Inosine (entries 1 to 209 of 628)

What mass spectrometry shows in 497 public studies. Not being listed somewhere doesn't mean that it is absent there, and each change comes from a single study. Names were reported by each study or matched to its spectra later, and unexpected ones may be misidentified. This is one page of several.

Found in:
- blood plasma (Homo sapiens) — 39 studies
- liver (Mus musculus) — 32 studies
- blood serum (Homo sapiens) — 26 studies
- blood serum (Mus musculus) — 26 studies
- blood plasma (Mus musculus) — 17 studies
- heart (Mus musculus) — 15 studies
- feces (Mus musculus) — 11 studies
- feces (Homo sapiens) — 10 studies
- brain (Mus musculus) — 10 studies
- kidney (Mus musculus) — 10 studies
- cecal contents (Mus musculus) — 10 studies
- infected red blood cells (Plasmodium falciparum with Homo sapiens) — 10 studies
- urine (Homo sapiens) — 8 studies
- lung (Mus musculus) — 8 studies
- K562 cells (Homo sapiens) — 7 studies
- bone marrow-derived macrophages (Mus musculus) — 6 studies
- liver (Rattus norvegicus) — 6 studies
- cultured cells (Saccharomyces cerevisiae) — 6 studies
- MDA-MB-231 cells (Homo sapiens) — 5 studies
- cerebrospinal fluid (Homo sapiens) — 5 studies
- liver (Homo sapiens) — 5 studies
- red blood cells (Homo sapiens) — 5 studies
- cecum (Mus musculus) — 5 studies
- gastrocnemius muscle (Mus musculus) — 5 studies
- hippocampus (Mus musculus) — 5 studies
- cultured cells (Escherichia coli) — 4 studies
- left ventricle (Homo sapiens) — 4 studies
- skeletal muscle (Mus musculus) — 4 studies
- cerebrospinal fluid (Mus musculus) — 4 studies
- spleen (Mus musculus) — 4 studies
- skeletal muscle (Bos taurus) — 3 studies
- blood (Homo sapiens) — 3 studies
- HEK293 cells (Homo sapiens) — 3 studies
- fetal brain (Mus musculus) — 3 studies
- fetal intestine (Mus musculus) — 3 studies
- urine (Mus musculus) — 3 studies
- hippocampus (Rattus norvegicus) — 3 studies
- blood plasma (Rattus norvegicus) — 3 studies
- feces (microbial community with Homo sapiens) — 3 studies
- L1 larva (Caenorhabditis elegans) — 2 studies
- larva (Danio rerio) — 2 studies
- liver (Danio rerio) — 2 studies
- whole body (Drosophila melanogaster) — 2 studies
- head (Drosophila melanogaster) — 2 studies
- prostate cancer cell lines (Homo sapiens) — 2 studies
- stomach cancer cell lines (Homo sapiens) — 2 studies
- thyroid cancer cells (Homo sapiens) — 2 studies
- urinary tract cancer cells (Homo sapiens) — 2 studies
- MDA-MB-468 cells (Homo sapiens) — 2 studies
- fibroblasts (Homo sapiens) — 2 studies
- induced neurons (Homo sapiens) — 2 studies
- skeletal muscle (Homo sapiens) — 2 studies
- PC-3 cells (Homo sapiens) — 2 studies
- saliva (Homo sapiens) — 2 studies
- CAR T cells (Homo sapiens) — 2 studies
- glioblastoma (Homo sapiens) — 2 studies
- BT-474 cells (Homo sapiens) — 2 studies
- right ventricle (Homo sapiens) — 2 studies
- A549 cells (Homo sapiens) — 2 studies
- cerebellum (Homo sapiens) — 2 studies
- fetal liver (Mus musculus) — 2 studies
- maternal and fetal samples (Mus musculus) — 2 studies
- bone marrow (Mus musculus) — 2 studies
- placenta (Mus musculus) — 2 studies
- RAW264.7 cells (Mus musculus) — 2 studies
- quadriceps muscle (Mus musculus) — 2 studies
- CD8+ T cells (Mus musculus) — 2 studies
- small intestine contents (Mus musculus) — 2 studies
- cecal contents (Mus musculus with Clostridium sporogenes) — 2 studies
- feces (Mus musculus with Clostridium sporogenes) — 2 studies
- lung airways (Mus musculus) — 2 studies
- heart ventricle (Mus musculus) — 2 studies
- brown adipose tissue (Mus musculus) — 2 studies
- peritoneal macrophages (Mus musculus) — 2 studies
- colon (Mus musculus) — 2 studies
- cerebral cortex (Mus musculus) — 2 studies
- retina (Mus musculus) — 2 studies
- colon contents (Mus musculus) — 2 studies
- frontal cortex (Mus musculus) — 2 studies
- cortex (Mus musculus) — 2 studies
- hypothalamus (Rattus norvegicus) — 2 studies
- brain (Rattus norvegicus) — 2 studies
- heart (Rattus norvegicus) — 2 studies
- right ventricle (Rattus norvegicus) — 2 studies
- cultured cells (Salmonella enterica) — 2 studies
- feces (microbial community with Mus musculus) — 2 studies
- eggs (Aedes albopictus) — 1 study
- edible part (Allium sativum) — 1 study
- cultured cells (Auxenochlorella protothecoides) — 1 study
- merozoites (Babesia divergens) — 1 study
- cultured cells (Beauveria bassiana) — 1 study
- blood serum (Bos indicus) — 1 study
- blood plasma (Bos taurus) — 1 study
- uterine fluid (Bos taurus) — 1 study
- whole animal (Caenorhabditis elegans) — 1 study
- duodenum (Canis lupus familiaris) — 1 study
- ileum (Canis lupus familiaris) — 1 study
- colon (Canis lupus familiaris) — 1 study
- rectum (Canis lupus familiaris) — 1 study
- biceps femoris muscle (Canis lupus familiaris) — 1 study
- long digital extensor muscle (Canis lupus familiaris) — 1 study
- blood serum (Canis lupus familiaris) — 1 study
- MDCK cells (Canis lupus familiaris) — 1 study
- blood plasma (Canis lupus familiaris) — 1 study
- feces (Canis lupus familiaris) — 1 study
- blood plasma (Capra hircus) — 1 study
- milk (Capra hircus) — 1 study
- whole larvae (Centroptilum triangulifer) — 1 study
- protonema (Ceratodon purpureus) — 1 study
- hemolymph (Cherax tenuimanus) — 1 study
- root (Cynodon transvaalensis with Belonolaimus longicaudatus) — 1 study
- embryo (Danio rerio) — 1 study
- brain (Danio rerio) — 1 study
- eye (Danio rerio) — 1 study
- fin (Danio rerio) — 1 study
- heart (Danio rerio) — 1 study
- intestine (Danio rerio) — 1 study
- muscle (Danio rerio) — 1 study
- blood serum (Danio rerio) — 1 study
- edible part (Daucus carota) — 1 study
- larva (Drosophila melanogaster) — 1 study
- whole body (Drosophila pseudoobscura) — 1 study
- whole body (Drosophila sechellia) — 1 study
- whole body (Drosophila simulans) — 1 study
- larva (Duponchelia fovealis) — 1 study
- larva (Duponchelia fovealis with Beauveria bassiana) — 1 study
- cultured cells (Eggerthella lenta) — 1 study
- fruit (Eriobotrya japonica) — 1 study
- feces (Felis catus) — 1 study
- edible part (Fragaria x ananassa) — 1 study
- cultured cells (Fusobacterium nucleatum) — 1 study
- leaf (Gastrolobium bilobum) — 1 study
- edible part (Glycine max) — 1 study
- latex (Hevea brasiliensis) — 1 study
- autonomic ganglia cancer cell lines (Homo sapiens) — 1 study
- biliary tract cancer cell lines (Homo sapiens) — 1 study
- bone cancer cell lines (Homo sapiens) — 1 study
- breast cancer cell lines (Homo sapiens) — 1 study
- central nervous system cancer cell lines (Homo sapiens) — 1 study
- endometrium cancer cell lines (Homo sapiens) — 1 study
- haematopoietic and lymphoid cancer cell lines (Homo sapiens) — 1 study
- kidney cancer cell lines (Homo sapiens) — 1 study
- large intestine cancer cell lines (Homo sapiens) — 1 study
- liver cancer cell lines (Homo sapiens) — 1 study
- lung cancer cell lines (Homo sapiens) — 1 study
- esophagus cancer cell lines (Homo sapiens) — 1 study
- ovary cancer cell lines (Homo sapiens) — 1 study
- pancreas cancer cell lines (Homo sapiens) — 1 study
- pleura cancer cell lines (Homo sapiens) — 1 study
- salivary gland cancer cell lines (Homo sapiens) — 1 study
- skin cancer cell lines (Homo sapiens) — 1 study
- soft tissue cancer cell lines (Homo sapiens) — 1 study
- upper aerodigestive tract cancer cell lines (Homo sapiens) — 1 study
- RKO cells (Homo sapiens) — 1 study
- SNU-668 cells (Homo sapiens) — 1 study
- pancreas (Homo sapiens) — 1 study
- scalp (Homo sapiens) — 1 study
- AML cell lines (Homo sapiens) — 1 study
- HL-60 cells (Homo sapiens) — 1 study
- keratinocytes (Homo sapiens) — 1 study
- melanoma cells (Homo sapiens) — 1 study
- sputum (Homo sapiens) — 1 study
- pancreatic cyst fluid (Homo sapiens) — 1 study
- pluripotent stem cells (Homo sapiens) — 1 study
- prostate (Homo sapiens) — 1 study
- muscle (Homo sapiens) — 1 study
- neuroblastoma cell lines (Homo sapiens) — 1 study
- osteosarcoma cell lines (Homo sapiens) — 1 study
- ovarian cancer cell lines (Homo sapiens) — 1 study
- pancreatic cancer cell lines (Homo sapiens) — 1 study
- soft tissue sarcoma cells (Homo sapiens) — 1 study
- upper aerodigestive cancer cells (Homo sapiens) — 1 study
- HTR-8/SVneo cells (Homo sapiens) — 1 study
- blood serum (Homo sapiens with Plasmodium falciparum) — 1 study
- platelets (Homo sapiens) — 1 study
- MCF7 cells (Homo sapiens) — 1 study
- NCI/ADR-RES cells (Homo sapiens) — 1 study
- jejunum lumen (Homo sapiens) — 1 study
- 8988T cells (Homo sapiens) — 1 study
- blood platelets (Homo sapiens) — 1 study
- HT-1080 cells (Homo sapiens) — 1 study
- xenograft tumor (Homo sapiens with Mus musculus) — 1 study
- HaCaT cells (Homo sapiens) — 1 study
- HK-2 cells (Homo sapiens) — 1 study
- 786-O cells (Homo sapiens) — 1 study
- 786-M1A cells (Homo sapiens) — 1 study
- 786-M2A cells (Homo sapiens) — 1 study
- monocyte-derived macrophages (Homo sapiens) — 1 study
- midbrain organoids (Homo sapiens) — 1 study
- intestinal lumen (Homo sapiens) — 1 study
- stool (Homo sapiens) — 1 study
- neutrophils (Homo sapiens) — 1 study
- thyroid (Homo sapiens) — 1 study
- hPSC-derived Schwann cells (Homo sapiens) — 1 study
- fallopian tube epithelial cells (Homo sapiens) — 1 study
- ovarian cancer cells (Homo sapiens) — 1 study
- A375 cells (Homo sapiens) — 1 study
- A549 cells (Homo sapiens with Rickettsia parkeri) — 1 study
- inferior temporal gyrus (Homo sapiens) — 1 study
- prostate tumor xenograft (Homo sapiens with Mus musculus) — 1 study
- multiple myeloma cells (Homo sapiens) — 1 study
- tumor-associated myeloid cells (Homo sapiens) — 1 study
- KURAMOCHI cells (Homo sapiens) — 1 study
- cortical organoids (Homo sapiens) — 1 study
- CD8 CAR-T cells (Homo sapiens) — 1 study
- primary tumor (Homo sapiens) — 1 study
- metastatic tumor (Homo sapiens) — 1 study
- JHOC-5 cells (Homo sapiens) — 1 study
- skin-derived cells (Homo sapiens) — 1 study